# Proteins co-purifying with FLAG-tagged Trnp1 from mouse P19 cell nuclear extracts

Trnp1 (TMF1-regulated nuclear protein 1) is a largely disordered nuclear protein that promotes neural stem cell self-renewal and influences cortical folding. FLAG-tagged Trnp1 was expressed in P19 mouse embryonal carcinoma cells, and DNase-treated nuclear extracts were pulled down with anti-FLAG beads. Pull-downs from cells expressing untagged Trnp1 served as the background control, so proteins enriched in the tagged samples are candidate Trnp1 interactors.

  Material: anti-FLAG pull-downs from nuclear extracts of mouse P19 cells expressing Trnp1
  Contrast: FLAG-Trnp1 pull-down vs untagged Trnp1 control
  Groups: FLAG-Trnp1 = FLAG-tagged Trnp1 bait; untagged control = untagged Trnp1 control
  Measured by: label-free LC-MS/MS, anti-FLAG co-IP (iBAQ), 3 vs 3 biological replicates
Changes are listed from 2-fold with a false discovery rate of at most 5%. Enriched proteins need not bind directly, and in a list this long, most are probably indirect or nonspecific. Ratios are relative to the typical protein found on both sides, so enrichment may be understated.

Of 691 proteins compared, 177 were enriched.

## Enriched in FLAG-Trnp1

| gene | protein | fold | replicates agreeing |
| --- | --- | --- | --- |
| Csde1 | Cold shock domain-containing protein E1 | 190× | 3/3 |
| Trnp1 | TMF-regulated nuclear protein 1 | 120× | 3/3 |
| Nap1l1 | Nucleosome assembly protein 1-like 1 | 63× | 3/3 |
| Akap8l | A-kinase anchor protein 8-like | 62× | 3/3 |
| Anp32b | Acidic leucine-rich nuclear phosphoprotein 32 family member B | 47× | 3/3 |
| Dnajb6 | DnaJ homolog subfamily B member 6 | 39× | 3/3 |
| C1qbp | Complement component 1 Q subcomponent-binding protein, mitochondrial | 26× | 3/3 |
| Tubb6 | Tubulin beta-6 chain | 23× | 3/3 |
| Vrtn | Vertnin | 20× | 3/3 |
| Nacc1 | Nucleus accumbens-associated protein 1 | 17× | 3/3 |
| Akap8 | A-kinase anchor protein 8 | 15× | 3/3 |
| Sall4 | Sal-like protein 4 | 13× | 3/3 |
| Sall2 | Sal-like protein 2 | 13× | 3/3 |
| Tuba1a/Tuba3a | Tubulin alpha-1A chain | 12× | 3/3 |
| Myef2 | Myelin expression factor 2 | 11× | 3/3 |
| Tubb2b/Tubb2a | Tubulin beta-2B chain | 11× | 3/3 |
| Tuba1b | Tubulin alpha-1B chain | 10× | 3/3 |
| Wdr18 | WD repeat-containing protein 18 | 10× | 3/3 |
| Zc3h18 | Zinc finger CCCH domain-containing protein 18 | 9.6× | 3/3 |
| Tubb5 | Tubulin beta-5 chain | 8.9× | 3/3 |
| Hnrnpm | Heterogeneous nuclear ribonucleoprotein M | 8.2× | 3/3 |
| Tubb4b/Tubb4a | Tubulin beta-4B chain | 8.2× | 3/3 |
| Atp2a2 | Sarcoplasmic/endoplasmic reticulum calcium ATPase 2 | 7.8× | 3/3 |
| Dnaja2 | DnaJ homolog subfamily A member 2 | 7.7× | 3/3 |
| Pabpc1 | Polyadenylate-binding protein 1 | 7.6× | 3/3 |
| Dnaja1 | DnaJ homolog subfamily A member 1 | 7.4× | 3/3 |
| Pelp1 | Proline-, glutamic acid- and leucine-rich protein 1 | 6.9× | 3/3 |
| Eif4a1 | Eukaryotic initiation factor 4A-I | 6.8× | 3/3 |
| Kdm5b | Lysine-specific demethylase 5B | 6.6× | 3/3 |
| Znf462 | Zinc finger protein 462 | 6.5× | 3/3 |
| Pabpn1 | Polyadenylate-binding protein 2 | 6.3× | 3/3 |
| Sall1/Sall3 | Sal-like protein 1 | 6.2× | 3/3 |
| Matr3 | Matrin-3 | 6.2× | 3/3 |
| Nup205 | Protein Nup205 | 5.8× | 3/3 |
| Psmd3 | 26S proteasome non-ATPase regulatory subunit 3 | 5.7× | 3/3 |
| Senp3 | Sentrin-specific protease 3 | 5.7× | 3/3 |
| Znf281 | Zinc finger protein 281 | 5.5× | 3/3 |
| Gm10110 | Polyadenylate-binding protein | 5.5× | 3/3 |
| Rbm19 | Probable RNA-binding protein 19 | 5.3× | 3/3 |
| Ilf2 | Interleukin enhancer-binding factor 2 | 5.3× | 3/3 |
| Hnrnph2 | Heterogeneous nuclear ribonucleoprotein H2 | 5.2× | 3/3 |
| Hspa8 | Heat shock cognate 71 kDa protein | 5.1× | 3/3 |
| Grwd1 | Glutamate-rich WD repeat-containing protein 1 | 5.1× | 3/3 |
| Nup93 | Nuclear pore complex protein Nup93 | 4.8× | 3/3 |
| Mcm7 | DNA replication licensing factor MCM7 | 4.6× | 3/3 |
| Ncoa5 | Nuclear receptor coactivator 5 | 4.5× | 3/3 |
| Dnmt3b | DNA (cytosine-5)-methyltransferase 3B | 4.5× | 3/3 |
| Rplp1 | Large ribosomal subunit protein P1 | 4.3× | 3/3 |
| Snrpb/Snrpn | Small nuclear ribonucleoprotein-associated protein B | 4.2× | 3/3 |
| Tbl3 | Transducin beta-like protein 3 | 3.9× | 3/3 |
| Aatf | Protein AATF | 3.9× | 3/3 |
| Rack1 | Small ribosomal subunit protein RACK1 | 3.8× | 3/3 |
| Supt16h | FACT complex subunit SPT16 | 3.8× | 3/3 |
| Hnrnph1 | Heterogeneous nuclear ribonucleoprotein H | 3.7× | 3/3 |
| Ppan | Suppressor of SWI4 1 homolog | 3.7× | 3/3 |
| Hnrnpf | Heterogeneous nuclear ribonucleoprotein F | 3.6× | 3/3 |
| Atp5f1b | ATP synthase F(1) complex catalytic subunit beta, mitochondrial | 3.6× | 3/3 |
| Ddx24 | ATP-dependent RNA helicase DDX24 | 3.5× | 3/3 |
| Wdr75 | WD repeat-containing protein 75 | 3.4× | 3/3 |
| Rpl24 | Large ribosomal subunit protein eL24 | 3.4× | 3/3 |
| Utp3 | Something about silencing protein 10 | 3.4× | 3/3 |
| Mphosph10 | U3 small nucleolar ribonucleoprotein protein MPP10 | 3.3× | 3/3 |
| Raly | RNA-binding protein Raly | 3.3× | 3/3 |
| Rpl10a | Large ribosomal subunit protein uL1 | 3.3× | 3/3 |
| Kat7 | Histone acetyltransferase KAT7 | 3.3× | 3/3 |
| Hspb1 | Heat shock protein beta-1 | 3.3× | 3/3 |
| Ctcf | Transcriptional repressor CTCF | 3.3× | 3/3 |
| Krr1 | KRR1 small subunit processome component homolog | 3.3× | 3/3 |
| Nvl | Nuclear valosin-containing protein-like | 3.2× | 3/3 |
| Pdcd11 | Protein RRP5 homolog | 3.2× | 3/3 |
| Hnrnpc | Heterogeneous nuclear ribonucleoproteins C1/C2 | 3.2× | 3/3 |
| Rplp0 | Large ribosomal subunit protein uL10 | 3.2× | 3/3 |
| Prpf19 | Pre-mRNA-processing factor 19 | 3.2× | 3/3 |
| Rpl35a | Large ribosomal subunit protein eL33 | 3.1× | 3/3 |
| Csnk2a1 | Casein kinase II subunit alpha | 3.1× | 3/3 |
| Las1l | Ribosomal biogenesis protein LAS1L | 3.1× | 3/3 |
| Nol6 | Nucleolar protein 6 | 3.1× | 3/3 |
| Thoc6 | THO complex subunit 6 homolog | 3.1× | 3/3 |
| Rbm28 | RNA-binding protein 28 | 3.1× | 3/3 |
| Xab2 | Pre-mRNA-splicing factor SYF1 | 3.1× | 3/3 |
| Rplp2 | Large ribosomal subunit protein P2 | 3.1× | 3/3 |
| Tpt1 | Translationally-controlled tumor protein | 3× | 3/3 |
| Farsa | Phenylalanine--tRNA ligase alpha subunit | 3× | 3/3 |
| Utp6 | U3 small nucleolar RNA-associated protein 6 homolog | 3× | 3/3 |
| Rpl7a | Large ribosomal subunit protein eL8 | 3× | 3/3 |
| Heatr1 | HEAT repeat containing 1 | 2.9× | 3/3 |
| Dhx9 | ATP-dependent RNA helicase A | 2.9× | 3/3 |
| Ssrp1 | FACT complex subunit SSRP1 | 2.9× | 3/3 |
| Rpl28 | Large ribosomal subunit protein eL28 | 2.9× | 3/3 |
| Cdc5l | Cell division cycle 5-like protein | 2.8× | 3/3 |
| Mtrex | Exosome RNA helicase MTR4 | 2.8× | 3/3 |
| Wdr36 | Protein Wdr36 | 2.8× | 3/3 |
| Elavl1 | ELAV-like protein 1 | 2.8× | 3/3 |
| Znf512 | Zinc finger protein 512 | 2.8× | 3/3 |
| Kpnb1 | Importin subunit beta-1 | 2.8× | 3/3 |
| Eif6 | Eukaryotic translation initiation factor 6 | 2.7× | 3/3 |
| Hnrnpul2 | Heterogeneous nuclear ribonucleoprotein U-like protein 2 | 2.7× | 3/3 |
| Rpl5 | Large ribosomal subunit protein uL18 | 2.7× | 3/3 |
| Rpl7 | Large ribosomal subunit protein uL30 | 2.7× | 3/3 |
| Atp5f1a | ATP synthase F(1) complex subunit alpha, mitochondrial | 2.7× | 3/3 |
| Tardbp | TAR DNA-binding protein 43 | 2.7× | 3/3 |
| Nop53 | Ribosome biogenesis protein NOP53 | 2.6× | 3/3 |
| Hsp90ab1 | Heat shock protein HSP 90-beta | 2.6× | 3/3 |
| Utp18 | U3 small nucleolar RNA-associated protein 18 homolog | 2.6× | 3/3 |
| Nifk | MKI67 FHA domain-interacting nucleolar phosphoprotein | 2.6× | 3/3 |
| Ddx51 | ATP-dependent RNA helicase DDX51 | 2.6× | 3/3 |
| Ftsj3 | pre-rRNA 2'-O-ribose RNA methyltransferase FTSJ3 | 2.6× | 3/3 |
| Pbrm1 | Protein polybromo-1 | 2.6× | 3/3 |
| Rbpms2 | RNA-binding protein with multiple splicing 2 | 2.5× | 3/3 |
| Rpl34 | Large ribosomal subunit protein eL34 | 2.5× | 3/3 |
| Rpf2 | Ribosome production factor 2 homolog | 2.5× | 3/3 |
| Rbbp7 | Histone-binding protein RBBP7 | 2.5× | 3/3 |
| Rps8 | Small ribosomal subunit protein eS8 | 2.5× | 3/3 |
| Noc2l | Nucleolar complex protein 2 homolog | 2.5× | 3/3 |
| Pum3 | Pumilio homolog 3 | 2.5× | 3/3 |
| Rpl6 | Large ribosomal subunit protein eL6 | 2.4× | 3/3 |
| Nip7 | 60S ribosome subunit biogenesis protein NIP7 homolog | 2.4× | 3/3 |
| Polr2h | DNA-directed RNA polymerases I, II, and III subunit RPABC3 | 2.4× | 3/3 |
| Trim28 | Transcription intermediary factor 1-beta | 2.4× | 3/3 |
| Rpl7l1 | Large ribosomal subunit protein uL30-like 1 | 2.4× | 3/3 |
| Utp4 | U3 small nucleolar RNA-associated protein 4 homolog | 2.4× | 3/3 |
| Rpl14 | Large ribosomal subunit protein eL14 | 2.4× | 3/3 |
| Rpl15 | Large ribosomal subunit protein eL15 | 2.4× | 3/3 |
| Ncbp1 | Nuclear cap-binding protein subunit 1 | 2.4× | 3/3 |
| Ddx56 | Probable ATP-dependent RNA helicase DDX56 | 2.3× | 3/3 |
| Chd4 | Chromodomain-helicase-DNA-binding protein 4 | 2.3× | 3/3 |
| Mrto4 | mRNA turnover protein 4 homolog | 2.3× | 3/3 |
| Rps3a | Small ribosomal subunit protein eS1 | 2.3× | 3/3 |
| Rpl18 | Large ribosomal subunit protein eL18 | 2.3× | 3/3 |
| Hdac1 | Histone deacetylase 1 | 2.3× | 3/3 |
| Noc4l | Nucleolar complex protein 4 homolog | 2.3× | 3/3 |
| Rpl13 | Large ribosomal subunit protein eL13 | 2.3× | 3/3 |
| Ebna1bp2 | Probable rRNA-processing protein EBP2 | 2.2× | 3/3 |
| Ppp2r2a/Ppp2r2b/Ppp2r2d | Serine/threonine-protein phosphatase 2A 55 kDa regulatory subunit B alpha isoform | 2.2× | 3/3 |
| Msh2 | DNA mismatch repair protein Msh2 | 2.2× | 3/3 |
| Rtcb | RNA-splicing ligase RtcB homolog | 2.2× | 3/3 |
| Ngdn | Neuroguidin | 2.2× | 3/3 |
| Rpl3 | Large ribosomal subunit protein uL3 | 2.2× | 3/3 |
| Rpl13a | Large ribosomal subunit protein uL13 | 2.2× | 3/3 |
| Pmf1 | Polyamine-modulated factor 1 | 2.2× | 3/3 |
| Prp4k | Serine/threonine-protein kinase PRP4 homolog | 2.2× | 3/3 |
| Rsl1d1 | Ribosomal L1 domain-containing protein 1 | 2.2× | 3/3 |
| Utp20 | Small subunit processome component 20 homolog | 2.2× | 3/3 |
| Dcaf13 | DDB1- and CUL4-associated factor 13 | 2.2× | 3/3 |
| Rpl8 | Large ribosomal subunit protein uL2 | 2.2× | 3/3 |
| Rpl4 | Large ribosomal subunit protein uL4 | 2.2× | 3/3 |
| Gtpbp4 | GTP-binding protein 4 | 2.1× | 3/3 |
| Ddx18 | ATP-dependent RNA helicase DDX18 | 2.1× | 3/3 |
| Eif4a3 | Eukaryotic initiation factor 4A-III | 2.1× | 3/3 |
| Nol11 | Nucleolar protein 11 | 2.1× | 3/3 |
| Pnn | Pinin | 2.1× | 3/3 |
| Rpl18a | Large ribosomal subunit protein eL20 | 2.1× | 3/3 |
| Dnajb11 | DnaJ homolog subfamily B member 11 | 2.1× | 3/3 |
| Snu13 | NHP2-like protein 1 | 2.1× | 3/3 |
| Pno1 | RNA-binding protein PNO1 | 2.1× | 3/3 |
| Brix1 | Ribosome biogenesis protein BRX1 homolog | 2.1× | 3/3 |
| Rrp1b | Ribosomal RNA processing protein 1 homolog B | 2.1× | 3/3 |
| Champ1 | Chromosome alignment-maintaining phosphoprotein 1 | 2.1× | 3/3 |
| Mak16 | Protein MAK16 homolog | 2× | 3/3 |
| Hdac2 | Histone deacetylase 2 | 2× | 3/3 |
| Rbbp4 | Histone-binding protein RBBP4 | 2× | 3/3 |
| Bms1 | BMS1 homolog, ribosome assembly protein (Yeast) | 2× | 3/3 |
| Rpl12 | Large ribosomal subunit protein uL11 | 2× | 3/3 |
| Gnl2 | Nucleolar GTP-binding protein 2 | 2× | 3/3 |
| Srsf6 | Serine/arginine-rich splicing factor 6 | 2× | 3/3 |
| Noc3l | Nucleolar complex protein 3 homolog | 2× | 3/3 |

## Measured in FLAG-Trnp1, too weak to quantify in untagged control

| symbol | protein name | replicates detected |
| --- | --- | --- |
| Strap | Serine-threonine kinase receptor-associated protein | 3/3 |
| Mlf2 | Myeloid leukemia factor 2 | 3/3 |
| Tubg1/Tubg2 | Tubulin gamma-1 chain | 3/3 |
| Peg10 | Retrotransposon-derived protein PEG10 | 3/3 |
| Tubb3 | Tubulin beta-3 chain | 3/3 |
| Son | Protein SON | 3/3 |
| Snap29 | Synaptosomal-associated protein 29 | 3/3 |
| Nasp | Nuclear autoantigenic sperm protein | 3/3 |
| Nr0b1 | Nuclear receptor subfamily 0 group B member 1 | 3/3 |
| Cad | Multifunctional protein CAD | 3/3 |
| Atxn10 | Ataxin-10 | 3/3 |

Besides Trnp1 itself, the enriched proteins include the RNA-binding protein Csde1, the histone chaperones Nap1l1 and Anp32b, the nuclear matrix proteins Akap8 and Akap8l, and the stem-cell transcription factors Sall4 and Sall2, along with splicing and chromatin factors such as Son, Hnrnpm, Kdm5b and Dnmt3b. Several tubulins and DnaJ chaperones are also enriched; these often co-purify with overexpressed bait proteins, so their enrichment may not reflect specific nuclear binding.